**EIF4H – Eukaryotic translation initiation factor 4H, Equus caballus**

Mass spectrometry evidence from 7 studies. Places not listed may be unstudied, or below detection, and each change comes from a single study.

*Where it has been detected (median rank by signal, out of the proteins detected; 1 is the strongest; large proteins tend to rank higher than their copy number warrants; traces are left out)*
  common digital extensor tendon  #580 of 3800 (1 study)
  deep digital flexor tendon  #610 of 3900 (1 study)
  right ventricle  #670 of 4600 (1 study)
  superficial digital flexor tendon  #660 of 4600 (1 study)
  right atrium  #700 of 3900 (2 studies, 670 to 740)
  left ventricle  #740 of 3600 (2 studies, 680 to 810)
  left atrium  #780 of 3100 (3 studies, 610 to 840)
  endometrium  #690 of 2000 (1 study)
  myofibroblasts  #990 of 3200 (1 study)
  articular cartilage  #1400 of 3000 (1 study)